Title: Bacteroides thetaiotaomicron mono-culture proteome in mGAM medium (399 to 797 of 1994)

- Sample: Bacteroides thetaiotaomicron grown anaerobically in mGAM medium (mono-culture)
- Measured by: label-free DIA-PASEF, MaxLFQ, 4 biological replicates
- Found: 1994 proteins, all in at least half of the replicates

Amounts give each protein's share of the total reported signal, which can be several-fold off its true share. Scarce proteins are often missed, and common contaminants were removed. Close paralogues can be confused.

rank,gene,description,amount (%)
399,BT_4699,"Hydrolase, haloacid dehalogenase-like hydrolase",0.056
400,engB,Probable GTP-binding protein EngB,0.056
401,BT_3937,TPR domain-containing protein,0.056
402,BT_2566,HIT family protein,0.056
403,dnaJ,Chaperone protein DnaJ,0.055
404,kduI2,4-deoxy-L-threo-5-hexosulose-uronate ketol-isomerase 2,0.055
405,map,Methionine aminopeptidase,0.055
406,BT_4254,TPR domain protein,0.055
407,BT_1687,"Sodium pump decarboxylase, gamma subunit",0.055
408,ribBA,Riboflavin biosynthesis protein RibBA,0.054
409,rplT,Large ribosomal subunit protein bL20,0.054
410,panC,Pantothenate synthetase,0.054
411,BT_3912,Chromosome segregation protein SMC,0.054
412,BT_4307,starch synthase,0.053
413,BT_2207,tRNA threonylcarbamoyladenosine biosynthesis protein TsaE,0.053
414,BT_1784,Uncharacterized protein,0.053
415,BT_2757,L-asparaginase II,0.053
416,leuA,2-isopropylmalate synthase,0.053
417,pyrH,Uridylate kinase,0.052
418,BT_3934,chorismate mutase,0.052
419,BT_1666,"Hydrolase, haloacid dehalogenase-like hydrolase",0.052
420,BT_1196,Pyruvate carboxylase subunit B,0.052
421,BT_0701,ATPase/kinase,0.052
422,BT_0185,Stress responsive A/B barrel domain-like protein,0.052
423,BT_1789,Aminopeptidase,0.052
424,BT_4755,"Two-component system sensor histidine kinase, putative heat shock protein",0.051
425,BT_4494,N-acetyltransferase domain-containing protein,0.051
426,BT_4321,3-deoxy-8-phosphooctulonate synthase,0.051
427,BT_2505,GntR family transcriptional regulator,0.051
428,leuB,3-isopropylmalate dehydrogenase,0.051
429,BT_1226,Long-chain-fatty-acid--CoA ligase,0.051
430,atpG,ATP synthase gamma chain,0.051
431,BT_1688,Biotin carboxyl carrier protein (BCCP),0.05
432,BT_0875,Beta-ureidopropionase,0.05
433,BT_2924,Acetyl-CoA synthetase,0.05
434,BT_3892,Branched-chain-amino-acid aminotransferase,0.05
435,BT_1761,DUF4960 domain-containing protein,0.05
436,BT_0311,Dihydrolipoamide acetyltransferase component of pyruvate dehydrogenase complex,0.05
437,atpA,V-type ATP synthase alpha chain,0.05
438,BT_1383,"Oxidoreductase, aldo/keto reductase",0.05
439,BT_4553,NAD-dependent epimerase/dehydratase,0.05
440,BT_0909,"von Willebrand factor-like, type A",0.05
441,folD,Bifunctional protein FolD,0.049
442,murD,UDP-N-acetylmuramoylalanine--D-glutamate ligase,0.049
443,BT_1317,Riboflavin synthase,0.049
444,BT_1560,Probable nicotinate-nucleotide pyrophosphorylase [carboxylating],0.049
445,gcvP,Glycine dehydrogenase (decarboxylating),0.049
446,BT_3129,Flagellar motor protein MotB,0.049
447,BT_0854,Uncharacterized protein,0.049
448,BT_0901,Universal stress protein UspA,0.048
449,BT_4047,Alpha-2-macroglobulin-like protein,0.048
450,BT_4468,Arsenate reductase family protein,0.048
451,ftsZ,Cell division protein FtsZ,0.048
452,BT_2430,Hexokinase type III,0.048
453,BT_0261,Uncharacterized protein,0.048
454,BT_3811,Endothelin-converting enzyme,0.048
455,rpmH,Large ribosomal subunit protein bL34,0.048
456,BT_3086,Alpha-glucosidase II,0.048
457,BT_3689,Phosphatidylglycerol lysyltransferase C-terminal domain-containing protein,0.048
458,hisG,ATP phosphoribosyltransferase,0.048
459,purT,Formate-dependent phosphoribosylglycinamide formyltransferase,0.048
460,metG,Methionine--tRNA ligase,0.047
461,BT_2263,Lipoprotein,0.047
462,BT_1969,NADP-dependent malate dehydrogenase,0.047
463,BT_2016,"dTDP-glucose 4,6-dehydratase",0.047
464,BT_0313,Flavodoxin,0.047
465,BT_3649,Modulator of DNA gyrase,0.047
466,BT_3810,Endothelin-converting enzyme,0.046
467,BT_1341,UDP-glucose 6-dehydrogenase,0.046
468,BT_0409,Short-chain dehydrogenase,0.046
469,BT_4456,Electron transport protein,0.046
470,BT_1493,N-acetyltransferase domain-containing protein,0.046
471,BT_p548231,Chromosome-partitioning ATPase,0.046
472,dnaX,DNA polymerase III subunit gamma/tau,0.046
473,pth,Peptidyl-tRNA hydrolase,0.045
474,BT_2547,Fe-S metabolism associated SufE,0.045
475,BT_1911,7-alpha-hydroxysteroid dehydrogenase,0.045
476,BT_1583,Thioredoxin domain-containing protein,0.045
477,BT_0518,"Bifunctional purine biosynthesis protein, putative 5-aminoimidazole-4-carboxamide ribonucleotide(AICAR) transformylase/IMP cyclohydrolase",0.045
478,BT_4304,Glycoside transferase family 4,0.044
479,BT_1846,Dipeptidyl-peptidase III,0.044
480,BT_3734,Oxidoreductase,0.044
481,rsmI,Ribosomal RNA small subunit methyltransferase I,0.044
482,der,GTPase Der,0.044
483,BT_1146,Metallo-beta-lactamase,0.044
484,BT_1370,NAD dependent nucleotide-diphosphate-sugar epimerase,0.044
485,BT_3848,Peptidyl-prolyl cis-trans isomerase,0.044
486,BT_0730,mRNA-binding protein,0.044
487,nqrC,Na(+)-translocating NADH-quinone reductase subunit C,0.043
488,BT_0902,DNA-binding protein,0.043
489,BT_0905,Uncharacterized protein,0.043
490,BT_0601,UDP-N-acetylglucosamine 2-epimerase (non-hydrolyzing),0.043
491,BT_4305,Alpha-amylase,0.043
492,mutL,DNA mismatch repair protein MutL,0.043
493,BT_1242,Probable ATP-binding protein YbiT,0.043
494,BT_3320,4-hydroxy-tetrahydrodipicolinate reductase,0.043
495,BT_4310,NADPH-dependent glutamate synthase small chain,0.043
496,BT_0237,Dipeptidyl-peptidase,0.043
497,BT_1073,DUF4136 domain-containing protein,0.043
498,BT_3784,"Alpha-1,2-mannosidase",0.043
499,uxaB,Altronate oxidoreductase,0.043
500,BT_0429,Indolepyruvate oxidoreductase subunit iorB,0.043
501,uvrB,UvrABC system protein B,0.043
502,BT_3254,Dipeptidyl peptidase IV,0.042
503,nuoB,NADH-quinone oxidoreductase subunit B,0.042
504,hflX,GTPase HflX,0.042
505,BT_4303,Glycogen debranching enzyme-related protein (4-alpha-glucanotransferase),0.042
506,BT_2743,Aminopeptidase,0.042
507,BT_0346,Ribose 5-phosphate isomerase B,0.042
508,xpt,Xanthine phosphoribosyltransferase,0.042
509,BT_2781,mannose-1-phosphate guanylyltransferase,0.042
510,BT_1331,DUF4494 domain-containing protein,0.042
511,BT_0082,HNH endonuclease 5 domain-containing protein,0.041
512,BT_1477,Fucose isomerase,0.041
513,susA,Neopullulanase SusA,0.041
514,BT_4336,Thioredoxin reductase,0.041
515,BT_3169,Alpha-xylosidase,0.041
516,BT_3737,YtxH domain-containing protein,0.041
517,leuC,3-isopropylmalate dehydratase large subunit,0.041
518,pyrB,Aspartate carbamoyltransferase catalytic subunit,0.041
519,BT_3895,Iron-sulfur cluster carrier protein,0.041
520,BT_4457,LUD domain-containing protein,0.04
521,BT_1675,"Conserved protein, with a conserved TPR domain",0.04
522,BT_3549,Acetylornithine deacetylase,0.04
523,BT_3152,ATP-dependent DNA helicase,0.04
524,BT_4138,cysteine-S-conjugate beta-lyase,0.04
525,BT_2008,YicC-like family protein,0.04
526,BT_2264,Outer membrane protein Omp121,0.04
527,BT_0817,Lipoprotein,0.04
528,msrA,Multifunctional fusion protein,0.039
529,BT_1033,"1,4-beta-mannosyl-N-acetylglucosamine phosphorylase",0.039
530,nqrB,Na(+)-translocating NADH-quinone reductase subunit B,0.039
531,BT_2944,UDP-N-acetylglucosamine 2-epimerase (non-hydrolyzing),0.039
532,BT_1218,Abasic site processing protein,0.039
533,BT_2051,"Acetyltransferase-like, GNAT family",0.039
534,ettA,Energy-dependent translational throttle protein EttA,0.038
535,BT_0677,Thioredoxin (TRX),0.038
536,BT_2179,DNA mismatch repair protein,0.038
537,BT_3117,2-dehydropantoate 2-reductase,0.038
538,BT_4611,thioredoxin-dependent peroxiredoxin,0.038
539,BT_2816,TPR domain-containing protein,0.038
540,BT_3369,Glycoside transferase family 4,0.038
541,BT_3925,nucleoside-diphosphate kinase,0.037
542,argB,Acetylglutamate kinase,0.037
543,BT_4001,Chromosome partitioning protein parB,0.037
544,BT_3760,argininosuccinate synthase,0.037
545,ftsH,ATP-dependent zinc metalloprotease FtsH,0.037
546,BT_0898,ATP-dependent Clp protease,0.037
547,BT_4382,DUF4831 family protein,0.037
548,BT_2945,UDP-N-acetyl-D-mannosamine dehydrogenase,0.037
549,BT_4451,MTA/SAH nucleosidase,0.037
550,BT_0925,"ABC transporter, ATP-binding protein",0.037
551,BT_1836,Thiamine biosynthesis protein ThiH,0.037
552,BT_1760,beta-fructofuranosidase,0.037
553,BT_1439,SusD homolog,0.037
554,BT_2409,TonB-dependent outer membrane protein,0.036
555,araA,L-arabinose isomerase,0.036
556,cysD,Sulfate adenylyltransferase subunit 2,0.036
557,BT_4342,RNA-directed DNA polymerase,0.036
558,valS,Valine--tRNA ligase,0.036
559,clpX,ATP-dependent Clp protease ATP-binding subunit ClpX,0.036
560,BT_3145,Uncharacterized protein,0.036
561,BT_4111,histidine kinase,0.035
562,BT_0587,Dipeptidyl-peptidase 5,0.035
563,argH,Argininosuccinate lyase,0.035
564,BT_1238,RNA binding protein with S1 RNA-binding domain,0.035
565,BT_3184,L-aspartate oxidase,0.035
566,BT_0572,Acetohydroxyacid synthase small subunit Related,0.035
567,BT_4693,Cation efflux system protein,0.035
568,BT_0227,Outer membrane protein beta-barrel domain-containing protein,0.035
569,surE,5'-nucleotidase SurE,0.035
570,BT_1654,Polysialic acid transport protein kpsD,0.035
571,BT_4690,Alpha-amylase,0.035
572,xylA,Xylose isomerase,0.035
573,gpmA1,"2,3-bisphosphoglycerate-dependent phosphoglycerate mutase 1",0.034
574,BT_2159,Oxidoreductase,0.034
575,panB,3-methyl-2-oxobutanoate hydroxymethyltransferase,0.034
576,BT_0430,Indolepyruvate oxidoreductase subunit IorA,0.034
577,BT_1534,Putative auto-transporter adhesin head GIN domain-containing protein,0.034
578,BT_4320,Zinc protease,0.034
579,nadA,Quinolinate synthase,0.033
580,BT_1259,Choloylglycine hydrolase,0.033
581,BT_0888,AMP nucleosidase,0.033
582,BT_3033,DNA topoisomerase (ATP-hydrolyzing),0.033
583,leuS,Leucine--tRNA ligase,0.033
584,BT_3263,Deoxyribose-phosphate aldolase,0.033
585,BT_3561,DUF5689 domain-containing protein,0.032
586,BT_2085,Succinyl-diaminopimelate desuccinylase,0.032
587,BT_2033,SusD homolog,0.032
588,BT_0907,BatA,0.032
589,BT_1007,Lipoprotein,0.032
590,rbfA,Ribosome-binding factor A,0.032
591,BT_4590,DUF3276 family protein,0.032
592,BT_3338,AcrB/AcrD family multidrug resistance protein,0.032
593,BT_1360,tRNA/rRNA methyltransferase,0.032
594,BT_4475,Uncharacterized protein,0.032
595,BT_1085,Lipoprotein,0.032
596,BT_4205,Acyl-[acyl-carrier-protein]--UDP-N-acetylglucosamine O-acyltransferase,0.032
597,BT_4306,DUF4270 domain-containing protein,0.032
598,prfC,Peptide chain release factor 3,0.032
599,murE,"UDP-N-acetylmuramoyl-L-alanyl-D-glutamate--2,6-diaminopimelate ligase",0.032
600,BT_1580,Lactoylglutathione lyase,0.032
601,speA,Biosynthetic arginine decarboxylase,0.032
602,BT_4455,"Oxidoreductase, putative glycolate oxidase",0.032
603,kduI1,4-deoxy-L-threo-5-hexosulose-uronate ketol-isomerase 1,0.032
604,BT_0904,Protein BatD,0.031
605,BT_3755,Acetyl-coenzyme A synthetase,0.031
606,BT_1575,Dehydrogenase,0.031
607,BT_2402,Phosphoglycerate mutase,0.031
608,dapA,4-hydroxy-tetrahydrodipicolinate synthase,0.031
609,BT_2982,Uncharacterized protein,0.031
610,BT_3470,Dehydrogenase,0.031
611,BT_2034,Two-component system response regulator,0.031
612,BT_0988,"Magnesium-transporting ATPase, P-type 1",0.031
613,BT_1009,Dihydroorotate dehydrogenase (quinone),0.031
614,BT_1763,SusC homolog,0.03
615,BT_3758,Acetylornithine aminotransferase,0.03
616,BT_3567,Periplasmic beta-glucosidase,0.03
617,BT_3708,Alkaline phosphatase III,0.03
618,BT_3837,ABC transporter ATP-binding protein,0.03
619,BT_0828,"dTDP-4-dehydrorhamnose 3,5-epimerase",0.03
620,BT_1542,Pyridine nucleotide-disulfide oxidoreductase,0.03
621,BT_3891,Exodeoxyribonuclease VII small subunit,0.03
622,BT_2683,Periplasmic protein,0.03
623,BT_0219,Thioredoxin,0.03
624,BT_0428,Phenylacetate-coenzyme A ligase,0.03
625,floA,Flotillin-like protein FloA,0.03
626,BT_0697,Phosphatase/phosphohexomutase,0.03
627,BT_0322,Oxidoreductase,0.03
628,kdsr,3-ketodihydrosphingosine reductase,0.03
629,BT_4350,Nucleoside triphosphate pyrophosphohydrolase,0.03
630,BT_1077,Aspartate aminotransferase,0.03
631,BT_3714,Phospholipid/glycerol acyltransferase,0.03
632,BT_0612,Aminotransferase,0.03
633,pyrK,"Dihydroorotate dehydrogenase B (NAD(+)), electron transfer subunit",0.03
634,BT_4591,Nitrogen utilization substance protein,0.029
635,rpsF,Small ribosomal subunit protein bS6,0.029
636,BT_3579,Topoisomerase IV subunit A,0.029
637,BT_4002,"ATPase, ParA family",0.029
638,BT_2268,SusC homolog,0.029
639,BT_0489,Gluconate aldolase,0.029
640,BT_2850,histidine kinase,0.029
641,BT_1551,Peptidase M1A and M12B,0.029
642,BT_2401,Threonine synthase,0.029
643,BT_4453,"6-carboxy-5,6,7,8-tetrahydropterin synthase",0.029
644,BT_2434,Pyridine nucleotide-disulphide oxidoreductase,0.029
645,BT_2228,Uncharacterized protein,0.029
646,murF,UDP-N-acetylmuramoyl-tripeptide--D-alanyl-D-alanine ligase,0.029
647,gmd,"GDP-mannose 4,6-dehydratase",0.029
648,rnfC,Ion-translocating oxidoreductase complex subunit C,0.029
649,thiC,Phosphomethylpyrimidine synthase,0.029
650,BT_3732,SRPBCC family protein,0.029
651,lysA,Diaminopimelate decarboxylase,0.029
652,BT_2418,START-like domain-containing protein,0.029
653,BT_3563,Endonuclease,0.029
654,pdxA,4-hydroxythreonine-4-phosphate dehydrogenase,0.029
655,BT_0558,mannose-1-phosphate guanylyltransferase,0.029
656,pyrD,"Dihydroorotate dehydrogenase B (NAD(+)), catalytic subunit",0.028
657,pyrF,Orotidine 5'-phosphate decarboxylase,0.028
658,BT_0236,Dipeptidyl-peptidase,0.028
659,BT_3568,SusD homolog,0.028
660,BT_1879,Protease IV,0.028
661,BT_1456,Thioredoxin,0.028
662,BT_1300,DUF2764 domain-containing protein,0.028
663,BT_3550,Long-chain-fatty-acid--CoA ligase,0.028
664,BT_1356,Capsule polysaccharide export protein,0.028
665,uxuA,Mannonate dehydratase,0.028
666,BT_1350,"CDP-glucose 4,6-dehydratase",0.028
667,BT_4592,Sec translocon accessory complex subunit YajC,0.028
668,tatA,Sec-independent protein translocase protein TatA,0.028
669,BT_1091,Cation-transporting ATPase pacS,0.028
670,BT_1537,NADH:ubiquinone reductase (non-electrogenic),0.027
671,BT_3409,Probable cysteine desulfurase,0.027
672,aroQ,3-dehydroquinate dehydratase,0.027
673,BT_4259,Carboxy-terminal processing protease,0.027
674,BT_0979,Pectin lyase fold/virulence factor,0.027
675,rsmG,Ribosomal RNA small subunit methyltransferase G,0.027
676,BT_1807,"Conserved protein, with rhomboid family domain",0.027
677,BT_1351,Glucose-1-phosphate cytidylyltransferase,0.027
678,BT_2093,Cytidylate kinase,0.027
679,BT_1731,DUF4924 family protein,0.027
680,pfkA3,ATP-dependent 6-phosphofructokinase 3,0.027
681,BT_3398,Lipoprotein,0.027
682,BT_2817,TonB-dependent receptor,0.027
683,BT_1100,Alpha-glucan phosphorylase,0.027
684,BT_0876,Deiminase,0.027
685,BT_3340,Beta-galactosidase,0.027
686,BT_1486,Quinoprotein amine dehydrogenase-like protein,0.027
687,BT_0771,"1,4-alpha-glucan branching enzyme",0.027
688,ilvD,Dihydroxy-acid dehydratase,0.027
689,pdxJ,Pyridoxine 5'-phosphate synthase,0.027
690,def,Peptide deformylase,0.027
691,BT_4220,Flotillin-like protein,0.027
692,BT_1529,Two-component system response regulator,0.027
693,BT_0177,Lipoprotein,0.027
694,BT_0164,"Outer membrane protein, alpha-2-macroglobulin-like protein",0.027
695,BT_1492,Tyrosine phenol-lyase,0.027
696,BT_1491,DUF4465 domain-containing protein,0.026
697,BT_1452,Outer membrane protein,0.026
698,BT_1681,Carbonic anhydrase,0.026
699,BT_0906,VWFA domain-containing protein,0.026
700,BT_1294,"Glycogen [starch] synthase, glycosyltransferase",0.026
701,BT_2783,Transcriptional regulator,0.026
702,BT_3803,Zinc protease,0.026
703,BT_3559,Endonuclease/exonuclease/phosphatase family,0.026
704,BT_3756,Transcriptional regulator,0.026
705,BT_1200,DUF4251 domain-containing protein,0.026
706,hisD,Histidinol dehydrogenase,0.026
707,glsB,Glycine N(alpha)-acyltransferase,0.026
708,BT_1852,Cysteine synthase,0.026
709,BT_4700,isochorismate synthase,0.026
710,BT_3376,Nucleotide sugar transaminase,0.026
711,BT_3551,Zinc protease,0.026
712,murC,UDP-N-acetylmuramate--L-alanine ligase,0.026
713,pyrI,Aspartate carbamoyltransferase regulatory chain,0.025
714,BT_1555,2-nitropropane dioxygenase-like dioxygenase,0.025
715,ybeY,Endoribonuclease YbeY,0.025
716,BT_3948,Uncharacterized protein,0.025
717,BT_0820,Hydrolase,0.025
718,BT_4229,Transcriptional regulator,0.025
719,BT_2006,DUF4290 domain-containing protein,0.025
720,BT_4586,Histidine triad (HIT) protein,0.025
721,BT_0416,Possible sulfotransferase,0.025
722,BT_1764,Aldose 1-epimerase family protein,0.025
723,BT_3305,Fructokinase,0.025
724,BT_2687,Cation efflux system protein,0.025
725,BT_4582,Amidophosphoribosyltransferase,0.024
726,thiG,Thiazole synthase,0.024
727,BT_2494,"ABC transporter, ATP-binding protein",0.024
728,BT_1359,Tetratricopeptide repeat family protein,0.024
729,BT_1549,Dipeptidase,0.024
730,BT_2798,Carboxy-terminal processing protease,0.024
731,BT_4360,Uncharacterized protein,0.024
732,argC,N-acetyl-gamma-glutamyl-phosphate reductase,0.024
733,BT_1739,UvrABC system protein A,0.024
734,cysC,Adenylyl-sulfate kinase,0.024
735,BT_1257,Helicase-like protein,0.024
736,BT_4131,Haloacid dehalogenase-like hydrolase,0.024
737,BT_1060,Transcription regulator BetR N-terminal domain-containing protein,0.024
738,thiL,Thiamine-monophosphate kinase,0.024
739,ispG,4-hydroxy-3-methylbut-2-en-1-yl diphosphate synthase (flavodoxin),0.024
740,BT_1478,Histidinol-phosphatase,0.024
741,BT_2791,Uracil phosphoribosyltransferase,0.024
742,nth,Endonuclease III,0.023
743,BT_2541,P-type Ca(2+) transporter,0.023
744,BT_3971,Glutathione peroxidase,0.023
745,ung,Uracil-DNA glycosylase,0.023
746,BT_3293,Beta-galactosidase,0.023
747,BT_3569,SusC homolog,0.023
748,BT_3081,Pectin degradation protein,0.023
749,ftsY,Signal recognition particle receptor FtsY,0.023
750,BT_0106,Riboflavin biosynthesis protein RibD-like protein,0.023
751,BT_3959,SusD homolog,0.023
752,BT_2144,Oxidoreductase,0.023
753,BT_2170,Lipoprotein,0.023
754,BT_0574,RNA polymerase Rpb6,0.023
755,rnfB,Ion-translocating oxidoreductase complex subunit B,0.023
756,BT_1297,V-type ATP synthase subunit D,0.023
757,obg,GTPase Obg,0.023
758,BT_1403,1-deoxy-D-xylulose-5-phosphate synthase,0.023
759,BT_1161,Aminopeptidase,0.023
760,BT_2497,Membrane fusion efflux protein,0.023
761,BT_0579,Cys-tRNA(Pro)/Cys-tRNA(Cys) deacylase,0.023
762,BT_4333,DUF5063 domain-containing protein,0.023
763,BT_4046,AAA-ATPase-like domain-containing protein,0.023
764,BT_0630,Exodeoxyribonuclease,0.023
765,fucI,L-fucose isomerase,0.023
766,BT_0773,Alpha-amylase 3,0.023
767,lepA,Elongation factor 4,0.023
768,BT_1809,"Conserved protein, with weak BamHI domain",0.023
769,BT_3259,DUF3836 domain-containing protein,0.023
770,BT_3908,ATPase dynein-related AAA domain-containing protein,0.022
771,mutS,DNA mismatch repair protein MutS,0.022
772,fcl,GDP-L-fucose synthase,0.022
773,BT_1071,N-acetyltransferase domain-containing protein,0.022
774,BT_3809,Probable ATP-binding protein YbiT,0.022
775,BT_2156,Sugar phosphate isomerase/epimerase,0.022
776,fmt,Methionyl-tRNA formyltransferase,0.022
777,BT_3801,"RteB, two-component system response regulator",0.022
778,BT_3003,Toll-Interleukin receptor,0.022
779,BT_1977,DUF3843 family protein,0.022
780,BT_1069,Uncharacterized protein,0.022
781,BT_0658,Uncharacterized protein,0.022
782,BT_3239,SusC homolog,0.022
783,BT_4689,Pullulanase,0.022
784,BT_0836,endopeptidase La,0.022
785,BT_1149,Type II restriction enzyme HpaII,0.022
786,BT_3247,DUF2723 domain-containing protein,0.022
787,nadK,NAD kinase,0.022
788,BT_3745,Putative carbohydrate metabolism domain-containing protein,0.022
789,BT_2260,Outer membrane protein Omp121,0.022
790,BT_2077,Acetolactate synthase,0.022
791,BT_1408,Tricorn protease homolog,0.022
792,cysQ,"3'(2'),5'-bisphosphate nucleotidase CysQ",0.021
793,BT_4628,ATP-dependent helicase,0.021
794,metAA,Homoserine O-acetyltransferase,0.021
795,BT_0654,histidine kinase,0.021
796,BT_4240,Aminoglycoside phosphotransferase domain-containing protein,0.021
797,pdxH,Pyridoxine/pyridoxamine 5'-phosphate oxidase,0.021